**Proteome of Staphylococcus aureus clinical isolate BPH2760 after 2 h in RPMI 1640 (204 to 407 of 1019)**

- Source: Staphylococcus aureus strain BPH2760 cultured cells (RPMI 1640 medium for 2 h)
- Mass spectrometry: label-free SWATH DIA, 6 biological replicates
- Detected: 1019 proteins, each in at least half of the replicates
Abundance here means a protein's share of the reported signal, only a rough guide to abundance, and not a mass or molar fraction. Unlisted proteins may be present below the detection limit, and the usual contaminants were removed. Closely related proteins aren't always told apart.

gene,accession,description,abundance (%)
sarR,Q5HDR3,HTH-type transcriptional regulator SarR,0.086
gyrA,Q5HJZ0,DNA gyrase subunit A,0.086
prsA,Q5HET4,Foldase protein PrsA,0.086
glpK,Q5HGD2,Glycerol kinase,0.084
ezrA,Q5HF56,Septation ring formation regulator EzrA,0.084
rocD2,Q5HHC8,Ornithine aminotransferase 2,0.083
nrdF,A0A0H2WYC0,class 1b ribonucleoside-diphosphate reductase subunit beta,0.083
cdr,Q5HHB4,Coenzyme A disulfide reductase,0.082
ndk,Q5HFV4,Nucleoside diphosphate kinase,0.081
arcC2,Q5HCR5,Carbamate kinase 2,0.079
leuS,Q5HF16,Leucine--tRNA ligase,0.079
SACOL0303,A0A0H2WY71,"5'-nucleotidase, lipoprotein e(P4) family",0.079
pbp2,A0A0H2WWQ9,penicillin-binding protein,0.078
SACOL1902,Q5HET0,UPF0342 protein SACOL1902,0.078
purK,Q5HH19,N5-carboxyaminoimidazole ribonucleotide synthase,0.078
efp,Q5HFN0,Elongation factor P,0.078
rplV,Q5HDW3,Large ribosomal subunit protein uL22,0.078
murA1,Q5HEA0,UDP-N-acetylglucosamine 1-carboxyvinyltransferase 1,0.078
recA,Q5HGE6,Protein RecA,0.078
ssaA1,Q5HCY4,Staphylococcal secretory antigen ssaA1,0.077
mgrA,Q5HHY2,HTH-type transcriptional regulator MgrA,0.077
tarI1,Q5HJC1,Ribitol-5-phosphate cytidylyltransferase 1,0.077
nagD,Q5HHF6,Acid sugar phosphatase,0.076
crr,Q5HFZ9,PTS system glucose-specific EIIA component,0.076
SACOL1020,Q5HH71,Putative phosphoesterase SACOL1020,0.076
SACOL0957,Q5HHD1,Putative peptidyl-prolyl cis-trans isomerase,0.076
moeA,Q5HDT4,Molybdopterin molybdenumtransferase,0.076
carA,Q5HGN0,Carbamoyl phosphate synthase small chain,0.076
clpX,Q5HF98,ATP-dependent Clp protease ATP-binding subunit ClpX,0.075
pheT,Q5HGU5,Phenylalanine--tRNA ligase beta subunit,0.075
hemB,Q5HFA4,Delta-aminolevulinic acid dehydratase,0.074
rplP,Q5HDW5,Large ribosomal subunit protein uL16,0.074
SACOL0962,A0A0H2WZ04,glycerophosphodiester phosphodiesterase,0.073
spoVG,Q5HIH8,Putative septation protein SpoVG,0.073
rplN,Q5HDW8,Large ribosomal subunit protein uL14,0.073
hslU,Q5HGH8,ATP-dependent protease ATPase subunit HslU,0.071
SACOL0457,Q5HIR0,UPF0355 protein SACOL0457,0.071
aldA,Q5HJK3,Putative aldehyde dehydrogenase AldA,0.071
folD,Q5HH21,Bifunctional protein FolD,0.069
SACOL1240,Q5HGK7,Uncharacterized protein SACOL1240,0.069
SACOL2301,Q5HDP9,Putative formate dehydrogenase SACOL2301,0.069
SACOL1985,Q5HEJ8,Uncharacterized protein SACOL1985,0.068
sbi,Q5HDD7,Immunoglobulin-binding protein Sbi,0.068
greA,Q5HFF2,Transcription elongation factor GreA,0.068
SACOL0426,Q5HIU0,Probable acetyl-CoA acyltransferase,0.068
chdC,Q5HI89,Coproheme decarboxylase,0.067
rpoZ,Q5HGM2,DNA-directed RNA polymerase subunit omega,0.067
rho,A0A0H2WZ78,transcription termination factor Rho,0.067
clpP,Q5HHQ0,ATP-dependent Clp protease proteolytic subunit,0.066
SACOL1441,Q5HG14,TelA-like protein SACOL1441,0.066
infA,Q5HDY0,Translation initiation factor IF-1,0.066
rsbW,Q5HED6,Serine-protein kinase RsbW,0.066
nusG,Q5HID9,Transcription termination/antitermination protein NusG,0.065
pyrE,Q5HGM7,Orotate phosphoribosyltransferase,0.065
SACOL1777,A0A0H2WZB8,serine protease,0.065
SACOL0596,Q5HIC5,Putative pyridoxal phosphate-dependent acyltransferase,0.064
pdxK,Q5HI96,Putative pyridoxine kinase,0.064
SACOL2167,A0A0H2WZK8,iron citrate ABC transporter substrate-binding protein,0.064
infC,Q5HF92,Translation initiation factor IF-3,0.063
SACOL0243,A0A0H2WZY1,glycosyltransferase family 2 protein,0.063
atpF,Q5HE93,ATP synthase subunit b,0.062
SACOL2114,Q5HE78,Putative aldehyde dehydrogenase,0.062
metK,Q5HEY9,S-adenosylmethionine synthase,0.061
nadE,Q5HEK9,NH(3)-dependent NAD(+) synthetase,0.061
SACOL0640,A0A0H2WWG6,FAD-containing oxidoreductase,0.06
SACOL2161,Q5HE34,Probable uridylyltransferase SACOL2161,0.06
SACOL2000,A0A0H2WXL1,aminotransferase class I/II-fold pyridoxal phosphate-dependent enzyme,0.06
polA,A0A0H2WWA0,DNA polymerase I,0.059
SACOL1836,A0A0H2X028,NERD domain-containing protein,0.059
pckA,Q5HEY8,Phosphoenolpyruvate carboxykinase (ATP),0.059
SACOL1994,A0A0H2WWS5,phenol-soluble modulin export ABC transporter ATP-binding protein PmtC,0.059
ychF,A0A0H2X169,redox-regulated ATPase YchF,0.058
panB,Q5HCV3,3-methyl-2-oxobutanoate hydroxymethyltransferase,0.058
gpsB,Q5HFX8,Cell cycle protein GpsB,0.058
accC,A0A0H2WWV4,acetyl-CoA carboxylase biotin carboxylase subunit,0.058
SACOL0763,A0A0H2WYT1,aldo/keto reductase,0.058
rocA,Q5HCZ6,1-pyrroline-5-carboxylate dehydrogenase,0.057
sdhA,A0A0H2WVU2,succinate dehydrogenase flavoprotein subunit,0.057
sufD,A0A0H2WYD2,Fe-S cluster assembly protein SufD,0.057
SACOL2553,A0A0H2WXA5,pyruvate oxidase,0.057
pyrR,Q5HGN4,Bifunctional protein PyrR,0.056
fabD,Q5HGK3,Malonyl CoA-acyl carrier protein transacylase,0.056
srrA,Q5HFT0,Transcriptional regulatory protein SrrA,0.055
grpE,Q5HFH9,Protein GrpE,0.055
SACOL2293,A0A0H2WZX2,octopine dehydrogenase,0.055
rplT,Q5HF94,Large ribosomal subunit protein bL20,0.055
atpG,Q5HE96,ATP synthase gamma chain,0.054
rex,Q5HEF5,Redox-sensing transcriptional repressor Rex,0.054
SACOL1447,A0A0H2WZT2,VOC domain-containing protein,0.053
SACOL0727,Q5HHZ9,Probable transcriptional regulatory protein SACOL0727,0.053
moaB,Q5HDT2,Molybdenum cofactor biosynthesis protein B,0.053
esxA,Q5HJ91,Type VII secretion system extracellular protein A,0.053
der,Q5HFU8,GTPase Der,0.052
gltA,A0A0H2WXD1,citrate synthase,0.052
SACOL0617,Q5HIA5,3-hexulose-6-phosphate synthase,0.052
cysS,Q5HIE5,Cysteine--tRNA ligase,0.051
SACOL1588,A0A0H2WYW1,aminopeptidase P family protein,0.051
SACOL1975,A0A0H2WWR2,nicotinate phosphoribosyltransferase,0.05
pepS,A0A0H2X037,aminopeptidase,0.05
SACOL1558,Q5HFQ8,Bacilliredoxin SACOL1558,0.05
cvfB,Q5HG29,Conserved virulence factor B,0.049
trpS,Q5HH88,Tryptophan--tRNA ligase,0.049
luxS,Q5HE66,S-ribosylhomocysteine lyase,0.049
SACOL2525,A0A0H2WXF9,ATP-binding cassette domain-containing protein,0.048
SACOL1358,A0A0H2WVY5,NERD domain-containing protein,0.048
ddl,Q5HEB7,D-alanine--D-alanine ligase,0.048
budA1,A0A0H2WWR0,acetolactate decarboxylase,0.047
SACOL0521,Q5HIJ8,Nucleoid-associated protein SACOL0521,0.047
SACOL1749,A0A0H2WWB1,NAD-dependent malic enzyme 4,0.046
pdxT,Q5HIF4,Pyridoxal 5'-phosphate synthase subunit PdxT,0.046
SACOL2277,A0A0H2WZD1,ferrichrome ABC transporter substrate-binding protein,0.045
obg,Q5HFB9,GTPase Obg,0.045
lacD,Q5HE13,"Tagatose 1,6-diphosphate aldolase",0.045
hprK,Q5HHQ8,HPr kinase/phosphorylase,0.045
SACOL1987,A0A0H2WWI9,Uncharacterized protein,0.044
sdhB,A0A0H2WWG4,succinate dehydrogenase iron-sulfur subunit,0.044
SACOL0799,A0A0H2WYC5,siderophore ABC transporter substrate-binding protein,0.044
SACOL1904,A0A0H2WWP6,transcriptional regulator,0.044
traP,Q5HEU0,Signal transduction protein TRAP,0.044
hemL2,Q5HER0,"Glutamate-1-semialdehyde 2,1-aminomutase 2",0.044
scdA,Q5HJB7,Iron-sulfur cluster repair protein ScdA,0.043
rpsQ,Q5HDW7,Small ribosomal subunit protein uS17,0.043
prfA,Q5HE82,Peptide chain release factor 1,0.043
def,Q5HGZ3,Peptide deformylase,0.043
cmk,Q5HFU6,Cytidylate kinase,0.043
atl,Q5HH31,Bifunctional autolysin,0.042
SACOL1794,A0A0H2WZ00,thioredoxin,0.042
SACOL1239,A0A0H2WZ99,Asp23/Gls24 family envelope stress response protein,0.041
SACOL2363,A0A0H2WXJ2,L-lactate permease,0.041
qoxB,Q5HH24,Probable quinol oxidase subunit 1,0.04
cspA,Q5HG18,Cold shock protein CspA,0.04
groES,Q5HEH1,Co-chaperonin GroES,0.04
SACOL1788,A0A0H2WZC2,Maebl,0.04
SACOL2156,A0A0H2WZA3,chromosome partitioning protein ParA,0.039
murG,Q5HG02,UDP-N-acetylglucosamine--N-acetylmuramyl-(pentapeptide) pyrophosphoryl-undecaprenol N-acetylglucosamine transferase,0.039
lepA,Q5HFH6,Elongation factor 4,0.039
SACOL2131,A0A0H2X069,DNA starvation/stationary phase protection protein,0.039
SACOL0875,A0A0H2WVJ7,thioredoxin,0.039
SACOL1378,Q5HG76,UPF0154 protein SACOL1378,0.039
agrA,Q5HEG2,Accessory gene regulator A,0.039
SACOL2476,A0A0H2X0L5,staphylopine-dependent metal ABC transporter substrate-binding protein CntA,0.039
rplO,Q5HDX7,Large ribosomal subunit protein uL15,0.038
pyrF,Q5HGM8,Orotidine 5'-phosphate decarboxylase,0.038
SACOL1672,Q5HFE5,UPF0297 protein SACOL1672,0.038
ebpS,Q5HFU2,Elastin-binding protein EbpS,0.038
fabH,Q5HHA2,Beta-ketoacyl-[acyl-carrier-protein] synthase III,0.038
SACOL2549,A0A0H2WXV7,alpha/beta hydrolase,0.038
SACOL1209,A0A0H2WZM5,RluA family pseudouridine synthase,0.037
modA,A0A0H2WZ94,molybdate ABC transporter substrate-binding protein,0.037
gcvPB,Q5HFM4,Probable glycine dehydrogenase (decarboxylating) subunit 2,0.037
trmFO,Q5HGI1,Methylenetetrahydrofolate--tRNA-(uracil-5-)-methyltransferase TrmFO,0.037
femA,Q5HG45,Aminoacyltransferase FemA,0.036
SACOL1205,A0A0H2WZ86,DivIVA domain-containing protein,0.036
gcvPA,Q5HFM3,Probable glycine dehydrogenase (decarboxylating) subunit 1,0.036
SACOL2488,Q5HD73,Uncharacterized oxidoreductase SACOL2488,0.036
SACOL2624,A0A0H2WZI5,acyl--CoA ligase,0.036
SACOL2731,A0A0H2WXD2,cold-shock protein,0.035
guaC,Q5HG83,GMP reductase,0.035
SACOL2381,A0A0H2WXK5,DUF4889 domain-containing protein,0.035
sasH,A0A0H2WY04,LPXTG cell wall anchor domain-containing protein,0.035
SACOL1940,A0A0H2WZ65,YtxH domain-containing protein,0.035
ipdC,A0A0H2WXK1,alpha-keto acid decarboxylase family protein,0.035
purN,Q5HH12,Phosphoribosylglycinamide formyltransferase,0.035
SACOL0721,A0A0H2WY68,DUF47 domain-containing protein,0.034
SACOL0606,A0A0H2WYK5,Cof-type HAD-IIB family hydrolase,0.034
hslO,Q5HIG3,33 kDa chaperonin,0.034
gapA2,Q5HF86,Glyceraldehyde-3-phosphate dehydrogenase 2,0.034
SACOL1894,A0A0H2WX33,HIT family protein,0.034
glmU,Q5HIH6,Bifunctional protein GlmU,0.034
rpoY,Q5HGZ4,DNA-directed RNA polymerase subunit epsilon,0.033
SACOL0503,A0A0H2WY67,bifunctional cystathionine gamma-lyase/homocysteine desulfhydrase,0.033
murC,Q5HF34,UDP-N-acetylmuramate--L-alanine ligase,0.033
rplI,Q5HJY1,Large ribosomal subunit protein bL9,0.033
sigA,Q5HFJ9,RNA polymerase sigma factor SigA,0.033
fumC,Q5HES4,Fumarate hydratase class II,0.032
spsB,Q5HHB9,Signal peptidase IB,0.032
rpsP,Q5HGJ4,Small ribosomal subunit protein bS16,0.032
rpmE2,Q5HE80,Large ribosomal subunit protein bL31B,0.032
SACOL1787,A0A0H2WZK6,3-deoxy-7-phosphoheptulonate synthase,0.031
SACOL1561,A0A0H2WW67,alpha-ketoacid dehydrogenase subunit beta,0.031
SACOL1835,A0A0H2WZF0,aldo/keto reductase,0.031
deoC2,Q5HE63,Deoxyribose-phosphate aldolase 2,0.031
rpsT,Q5HFH5,Small ribosomal subunit protein bS20,0.031
cshB,A0A0H2WZV5,DEAD/DEAH box helicase,0.031
rny,Q5HGE5,Ribonuclease Y,0.031
vraB,Q5HIA0,Putative acetyl-CoA C-acetyltransferase VraB,0.03
SACOL1281,Q5HGG9,Putative zinc metalloprotease SACOL1281,0.03
SACOL2663,A0A0H2WZM0,PTS fructose transporter subunit IIC,0.03
tgt,Q5HFC4,Queuine tRNA-ribosyltransferase,0.03
era,Q5HFJ3,GTPase Era,0.03
mnmA,Q5HFE1,tRNA-specific 2-thiouridylase MnmA,0.03
bsaA,Q5HGC7,Glutathione peroxidase homolog BsaA,0.03
SACOL0945,A0A0H2WYH0,cytosol aminopeptidase,0.029
gpsA,Q5HFU9,Glycerol-3-phosphate dehydrogenase [NAD(P)+],0.029
ligA,Q5HEL8,DNA ligase,0.029
hpt,Q5HIG5,Hypoxanthine-guanine phosphoribosyltransferase,0.029
rplR,Q5HDX4,Large ribosomal subunit protein uL18,0.029
SACOL2143,A0A0H2X083,Cof-type HAD-IIB family hydrolase,0.029
SACOL1592,A0A0H2WZU1,rhodanese-like domain-containing protein,0.029
SACOL0688,A0A0H2WYD5,metal ABC transporter substrate-binding protein,0.028
SACOL1365,A0A0H2WWM8,Cof-type HAD-IIB family hydrolase,0.028
SACOL1466,A0A0H2WX31,Conserved domain protein,0.028
azoR,Q5HJG8,FMN-dependent NADH:quinone oxidoreductase,0.028
thrC,A0A0H2WVY9,threonine synthase,0.028